# cog3 (Conserved oligomeric Golgi complex subunit 3), Danio rerio

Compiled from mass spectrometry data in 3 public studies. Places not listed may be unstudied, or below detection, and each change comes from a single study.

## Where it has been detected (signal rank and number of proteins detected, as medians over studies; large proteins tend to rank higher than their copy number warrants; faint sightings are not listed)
larval trunk | #1500 of 6800 (1 study)
embryo | #5100 of 7700 (1 study)

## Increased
zebrafish PAC2 embryonic cell line cultured cells | day 14 (stationary phase) vs day 8 (exponential phase) | 1.5-fold (n=4)